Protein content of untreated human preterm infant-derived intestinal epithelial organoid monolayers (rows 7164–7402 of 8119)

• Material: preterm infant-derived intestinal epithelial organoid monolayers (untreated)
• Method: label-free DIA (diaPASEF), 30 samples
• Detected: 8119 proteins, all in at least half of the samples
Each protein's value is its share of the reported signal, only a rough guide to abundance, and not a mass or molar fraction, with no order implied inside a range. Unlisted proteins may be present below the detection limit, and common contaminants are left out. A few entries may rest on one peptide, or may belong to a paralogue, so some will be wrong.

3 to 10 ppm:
• ABCA2, ATP-binding cassette sub-family A member 2 [Q9BZC7]
• ABHD17C, Alpha/beta hydrolase domain-containing protein 17C [Q6PCB6]
• ACOT4, Peroxisomal succinyl-coenzyme A thioesterase [Q8N9L9]
• ACVR1B, Activin receptor type-1B [P36896]
• AGER, Advanced glycosylation end product-specific receptor [Q15109]
• ANAPC16, Anaphase-promoting complex subunit 16 [Q96DE5]
• ANAPC2, Anaphase-promoting complex subunit 2 [Q9UJX6]
• ANKRD52, Serine/threonine-protein phosphatase 6 regulatory ankyrin repeat subunit C [Q8NB46]
• APOE, Apolipoprotein E [P02649]
• APTX, Aprataxin [Q7Z2E3]
• AREL1, Apoptosis-resistant E3 ubiquitin protein ligase 1 [O15033]
• ARHGEF35, Rho guanine nucleotide exchange factor 35 [A5YM69]
• ATF3, Cyclic AMP-dependent transcription factor ATF-3 [P18847]
• ATP1A3, Sodium/potassium-transporting ATPase subunit alpha-3 [P13637]
• BCL3, B-cell lymphoma 3 protein [P20749]
• BICRA, BRD4-interacting chromatin-remodeling complex-associated protein [Q9NZM4]
• BLOC1S6, Biogenesis of lysosome-related organelles complex 1 subunit 6 [Q9UL45]
• BLTP3A, Bridge-like lipid transfer protein family member 3A [Q6BDS2]
• BMI1, Polycomb complex protein BMI-1 [P35226]
• BPGM, Bisphosphoglycerate mutase [P07738]
• BRAT1, Integrator complex assembly factor BRAT1 [Q6PJG6]
• C1RL, Complement C1r subcomponent-like protein [Q9NZP8]
• C2orf69, Mitochondrial protein C2orf69 [Q8N8R5]
• CAB39L, Calcium-binding protein 39-like [Q9H9S4]
• CABIN1, Calcineurin-binding protein cabin-1 [Q9Y6J0]
• CACNB3, Voltage-dependent L-type calcium channel subunit beta-3 [P54284]
• CAV2, Caveolin-2 [P51636]
• CCDC71L, Coiled-coil domain-containing protein 71L [Q8N9Z2]
• CCN1, CCN family member 1 [O00622]
• CCNC, Cyclin-C [P24863]
• CD40, Tumor necrosis factor receptor superfamily member 5 [P25942]
• CEP350, Centrosome-associated protein 350 [Q5VT06]
• CERK, Ceramide kinase [Q8TCT0]
• CETN3, Centrin-3 [O15182]
• CGAS, Cyclic GMP-AMP synthase [Q8N884]
• CHCHD5, Coiled-coil-helix-coiled-coil-helix domain-containing protein 5 [Q9BSY4]
• CLASRP, CLK4-associating serine/arginine rich protein [Q8N2M8]
• CLDN6, Claudin-6 [P56747]
• CLK1, Dual specificity protein kinase CLK1 [P49759]
• CLN3, Battenin [Q13286]
• COMMD6, COMM domain-containing protein 6 [Q7Z4G1]
• CRACDL, CRACD-like protein [Q6NV74]
• CUBN, Cubilin [O60494]
• CYB5D2, Neuferricin [Q8WUJ1]
• CYP2W1, Cytochrome P450 2W1 [Q8TAV3]
• DBP, D site-binding protein [Q10586]
• DCAF10, DDB1- and CUL4-associated factor 10 [Q5QP82]
• DDIT4, DNA damage-inducible transcript 4 protein [Q9NX09]
• DESI2, Deubiquitinase DESI2 [Q9BSY9]
• DIMT1, Dimethyladenosine transferase [Q9UNQ2]
• DIS3L, DIS3-like exonuclease 1 [Q8TF46]
• DPH2, 2-(3-amino-3-carboxypropyl)histidine synthase subunit 2 [Q9BQC3]
• DTX4, E3 ubiquitin-protein ligase DTX4 [Q9Y2E6]
• DVL1, Segment polarity protein dishevelled homolog DVL-1 [O14640]
• ECM1, Extracellular matrix protein 1 [Q16610]
• ELP6, Elongator complex protein 6 [Q0PNE2]
• ERP27, Endoplasmic reticulum resident protein 27 [Q96DN0]
• EZH1, Histone-lysine N-methyltransferase EZH1 [Q92800]
• FAAH2, Fatty-acid amide hydrolase 2 [Q6GMR7]
• FEZ2, Fasciculation and elongation protein zeta-2 [Q9UHY8]
• FLYWCH2, FLYWCH family member 2 [Q96CP2]
• FOLH1, Glutamate carboxypeptidase 2 [Q04609]
• FOXA1, Hepatocyte nuclear factor 3-alpha [P55317]
• FRS2, Fibroblast growth factor receptor substrate 2 [Q8WU20]
• FZR1, Fizzy-related protein homolog [Q9UM11]
• GCFC2, Intron Large complex component GCFC2 [P16383]
• GLB1L, Beta-galactosidase-1-like protein [Q6UWU2]
• GLDC, Glycine dehydrogenase (decarboxylating), mitochondrial [P23378]
• GMEB2, Glucocorticoid modulatory element-binding protein 2 [Q9UKD1]
• GORAB, RAB6-interacting golgin [Q5T7V8]
• GRHL1, Grainyhead-like protein 1 homolog [Q9NZI5]
• GRK6, G protein-coupled receptor kinase 6 [P43250]
• GSTT2/GSTT2B, Glutathione S-transferase theta-2 [P0CG29]
• GTF2H1, General transcription factor IIH subunit 1 [P32780]
• HAS3, Hyaluronan synthase 3 [O00219]
• HAUS5, HAUS augmin-like complex subunit 5 [O94927]
• HEATR6, HEAT repeat-containing protein 6 [Q6AI08]
• HLTF, Helicase-like transcription factor [Q14527]
• HNF1B, Hepatocyte nuclear factor 1-beta [P35680]
• HOMEZ, Homeobox and leucine zipper protein Homez [Q8IX15]
• HOOK3, Protein Hook homolog 3 [Q86VS8]
• IFIT3, Interferon-induced protein with tetratricopeptide repeats 3 [O14879]
• IFNGR2, Interferon gamma receptor 2 [P38484]
• IFRD1, Interferon-related developmental regulator 1 [O00458]
• IFT22, Intraflagellar transport protein 22 homolog [Q9H7X7]
• IGFBP4, Insulin-like growth factor-binding protein 4 [P22692]
• ILDR1, Immunoglobulin-like domain-containing receptor 1 [Q86SU0]
• INO80E, INO80 complex subunit E [Q8NBZ0]
• IPO8, Importin-8 [O15397]
• IQSEC1, IQ motif and SEC7 domain-containing protein 1 [Q6DN90]
• IRF2BP1, Interferon regulatory factor 2-binding protein 1 [Q8IU81]
• IRF2BPL, Probable E3 ubiquitin-protein ligase IRF2BPL [Q9H1B7]
• KAT2B, Histone acetyltransferase KAT2B [Q92831]
• KBTBD4, Kelch repeat and BTB domain-containing protein 4 [Q9NVX7]
• KIAA0930, Uncharacterized protein KIAA0930 [Q6ICG6]
• KIFC3, Kinesin-like protein KIFC3 [Q9BVG8]
• KMT2A, Histone-lysine N-methyltransferase 2A [Q03164]
• KMT2D, Histone-lysine N-methyltransferase 2D [O14686]
• KRI1, Protein KRI1 homolog [Q8N9T8]
• LCORL, Ligand-dependent nuclear receptor corepressor-like protein [Q8N3X6]
• LIN37, Protein lin-37 homolog [Q96GY3]
• LIN54, Protein lin-54 homolog [Q6MZP7]
• LIN9, Protein lin-9 homolog [Q5TKA1]
• LZTR1, Leucine-zipper-like transcriptional regulator 1 [Q8N653]
• MALL, MAL-like protein [Q13021]
• MBNL3, Muscleblind-like protein 3 [Q9NUK0]
• MBTPS2, Membrane-bound transcription factor site-2 protease [O43462]
• MED19, Mediator of RNA polymerase II transcription subunit 19 [A0JLT2]
• MED6, Mediator of RNA polymerase II transcription subunit 6 [O75586]
• MFSD14B, Hippocampus abundant transcript-like protein 1 [Q5SR56]
• MIER3, Mesoderm induction early response protein 3 [Q7Z3K6]
• MKRN1, E3 ubiquitin-protein ligase makorin-1 [Q9UHC7]
• MMADHC, Cobalamin trafficking protein CblD [Q9H3L0]
• MOCS1, Molybdenum cofactor biosynthesis protein 1 [Q9NZB8]
• MORC2, ATPase MORC2 [Q9Y6X9]
• MPZL3, Myelin protein zero-like protein 3 [Q6UWV2]
• MSI1, RNA-binding protein Musashi homolog 1 [O43347]
• MTERF3, Transcription termination factor 3, mitochondrial [Q96E29]
• NDST1, Bifunctional heparan sulfate N-deacetylase/N-sulfotransferase 1 [P52848]
• NFIL3, Nuclear factor interleukin-3-regulated protein [Q16649]
• NGDN, Neuroguidin [Q8NEJ9]
• NIPA2, Magnesium transporter NIPA2 [Q8N8Q9]
• NMRK1, Nicotinamide riboside kinase 1 [Q9NWW6]
• NPRL3, GATOR1 complex protein NPRL3 [Q12980]
• NR2F2, COUP transcription factor 2 [P24468]
• NR3C2, Mineralocorticoid receptor [P08235]
• NRIP1, Nuclear receptor-interacting protein 1 [P48552]
• NSMAF, Protein FAN [Q92636]
• NTAQ1, Protein N-terminal glutamine amidohydrolase [Q96HA8]
• NUDT7, Peroxisomal coenzyme A diphosphatase NUDT7 [P0C024]
• NYNRIN, Protein NYNRIN [Q9P2P1]
• OBSL1, Obscurin-like protein 1 [O75147]
• OPHN1, Oligophrenin-1 [O60890]
• ORAI3, Protein orai-3 [Q9BRQ5]
• P2RY2, P2Y purinoceptor 2 [P41231]
• P3H4, Endoplasmic reticulum protein SC65 [Q92791]
• PALLD, Palladin [Q8WX93]
• PDE10A, cAMP and cAMP-inhibited cGMP 3',5'-cyclic phosphodiesterase 10A [Q9Y233]
• PDE3A, cGMP-inhibited 3',5'-cyclic phosphodiesterase 3A [Q14432]
• PDE9A, High affinity cGMP-specific 3',5'-cyclic phosphodiesterase 9A [O76083]
• PEX5, Peroxisomal targeting signal 1 receptor [P50542]
• PHLDA1, Pleckstrin homology-like domain family A member 1 [Q8WV24]
• PKNOX1, Homeobox protein PKNOX1 [P55347]
• PLCL2, Inactive phospholipase C-like protein 2 [Q9UPR0]
• POGLUT2, Protein O-glucosyltransferase 2 [Q6UW63]
• POLR2J, DNA-directed RNA polymerase II subunit RPB11-a [P52435]
• POLR3C, DNA-directed RNA polymerase III subunit RPC3 [Q9BUI4]
• POLR3E, DNA-directed RNA polymerase III subunit RPC5 [Q9NVU0]
• POLR3F, DNA-directed RNA polymerase III subunit RPC6 [Q9H1D9]
• POM121C, Nuclear envelope pore membrane protein POM 121C [A8CG34]
• PRMT9, Protein arginine N-methyltransferase 9 [Q6P2P2]
• PRRG1, Transmembrane gamma-carboxyglutamic acid protein 1 [O14668]
• PSAPL1, Proactivator polypeptide-like 1 [Q6NUJ1]
• PXDC1, PX domain-containing protein 1 [Q5TGL8]
• PYGO2, Pygopus homolog 2 [Q9BRQ0]
• RHBDF2, Inactive rhomboid protein 2 [Q6PJF5]
• RHOBTB3, Rho-related BTB domain-containing protein 3 [O94955]
• RNASE6, Ribonuclease K6 [Q93091]
• RNF139, E3 ubiquitin-protein ligase RNF139 [Q8WU17]
• RNGTT, mRNA-capping enzyme [O60942]
• RPAP2, Putative RNA polymerase II subunit B1 CTD phosphatase RPAP2 [Q8IXW5]
• RPS6KA5, Ribosomal protein S6 kinase alpha-5 [O75582]
• RPUSD2, Pseudouridylate synthase RPUSD2 [Q8IZ73]
• RTL8C/RTL8A/RTL8B, Retrotransposon Gag-like protein 8C [A6ZKI3]
• RTP4, Receptor-transporting protein 4 [Q96DX8]
• SELENOW, Selenoprotein W [P63302]
• SEMA6D, Semaphorin-6D [Q8NFY4]
• SETD2, Histone-lysine N-methyltransferase SETD2 [Q9BYW2]
• SIRT7, NAD-dependent protein deacetylase sirtuin-7 [Q9NRC8]
• SKI, Ski oncogene [P12755]
• SLC19A3, Thiamine transporter 2 [Q9BZV2]
• SLC25A42, Mitochondrial coenzyme A transporter SLC25A42 [Q86VD7]
• SLC39A9, Zinc transporter ZIP9 [Q9NUM3]
• SLC4A2, Anion exchange protein 2 [P04920]
• SLC51B, Organic solute transporter subunit beta [Q86UW2]
• SLCO4A1, Solute carrier organic anion transporter family member 4A1 [Q96BD0]
• SLU7, Pre-mRNA-splicing factor SLU7 [O95391]
• SP110, Sp110 nuclear body protein [Q9HB58]
• SPATA13, Spermatogenesis-associated protein 13 [Q96N96]
• SPON1, Spondin-1 [Q9HCB6]
• SREBF1, Sterol regulatory element-binding protein 1 [P36956]
• ST8SIA6, Alpha-2,8-sialyltransferase 8F [P61647]
• STK32C, Serine/threonine-protein kinase 32C [Q86UX6]
• STON2, Stonin-2 [Q8WXE9]
• STRADB, STE20-related kinase adapter protein beta [Q9C0K7]
• SULT1C2, Sulfotransferase 1C2 [O00338]
• SZRD1, SUZ RNA-binding domain-containing [Q7Z422]
• TAF1, Transcription initiation factor TFIID subunit 1 [P21675]
• TASP1, Threonine aspartase 1 [Q9H6P5]
• TBC1D12, TBC1 domain family member 12 [O60347]
• TDP1, Tyrosyl-DNA phosphodiesterase 1 [Q9NUW8]
• TENT2, Poly(A) RNA polymerase GLD2 [Q6PIY7]
• TIMM10, Mitochondrial import inner membrane translocase subunit Tim10 [P62072]
• TIMM9, Mitochondrial import inner membrane translocase subunit Tim9 [Q9Y5J7]
• TLE5, TLE family member 5 [Q08117]
• TMEM208, Transmembrane protein 208 [Q9BTX3]
• TMEM236, Transmembrane protein 236 [Q5W0B7]
• TMEM69, Transmembrane protein 69 [Q5SWH9]
• TMEM9, Proton-transporting V-type ATPase complex assembly regulator TMEM9 [Q9P0T7]
• TMSB4X, Thymosin beta-4 [P62328]
• TNFSF13, Tumor necrosis factor ligand superfamily member 13 [O75888]
• TPST2, Protein-tyrosine sulfotransferase 2 [O60704]
• TRIM31, E3 ubiquitin-protein ligase TRIM31 [Q9BZY9]
• TRPC4AP, Short transient receptor potential channel 4-associated protein [Q8TEL6]
• TSC22D1, TSC22 domain family protein 1 [Q15714]
• TSEN34, tRNA-splicing endonuclease subunit Sen34 [Q9BSV6]
• TUSC2, Tumor suppressor candidate 2 [O75896]
• TYRO3, Tyrosine-protein kinase receptor TYRO3 [Q06418]
• TYSND1, Peroxisomal leader peptide-processing protease [Q2T9J0]
• UBR7, Putative E3 ubiquitin-protein ligase UBR7 [Q8N806]
• UIMC1, BRCA1-A complex subunit RAP80 [Q96RL1]
• ULK3, Serine/threonine-protein kinase ULK3 [Q6PHR2]
• UQCC5, Ubiquinol-cytochrome c reductase complex assembly factor 5 [Q8WVI0]
• URB1, Nucleolar pre-ribosomal-associated protein 1 [O60287]
• USP46, Ubiquitin carboxyl-terminal hydrolase 46 [P62068]
• VEZF1, Vascular endothelial zinc finger 1 [Q14119]
• VHL, von Hippel-Lindau disease tumor suppressor [P40337]
• WDR81, WD repeat-containing protein 81 [Q562E7]
• XPO6, Exportin-6 [Q96QU8]
• YJU2, Splicing factor YJU2 [Q9BW85]
• ZBTB40, Zinc finger and BTB domain-containing protein 40 [Q9NUA8]
• ZBTB43, Zinc finger and BTB domain-containing protein 43 [O43298]
• ZC3H6, Zinc finger CCCH domain-containing protein 6 [P61129]
• ZFP36L1, mRNA decay activator protein ZFP36L1 [Q07352]
• ZHX1, Zinc fingers and homeoboxes protein 1 [Q9UKY1]
• ZNF280C, Zinc finger protein 280C [Q8ND82]
• ZNF395, Zinc finger protein 395 [Q9H8N7]
• ZNF414, Zinc finger protein 414 [Q96IQ9]
• ZNF451, E3 SUMO-protein ligase ZNF451 [Q9Y4E5]
• ZNF462, Zinc finger protein 462 [Q96JM2]
• ZNF654, Zinc finger protein 654 [Q8IZM8]
• ZWILCH, Protein zwilch homolog [Q9H900]

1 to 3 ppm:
• ABHD18, Protein ABHD18 [Q0P651]
• ARHGAP39, Rho GTPase-activating protein 39 [Q9C0H5]
• GALNT14, Polypeptide N-acetylgalactosaminyltransferase 14 [Q96FL9]
• GOLGA7B, Golgin subfamily A member 7B [Q2TAP0]
• RYBP, RING1 and YY1-binding protein [Q8N488]
• TGS1, Trimethylguanosine synthase [Q96RS0]
• ZFAND1, AN1-type zinc finger protein 1 [Q8TCF1]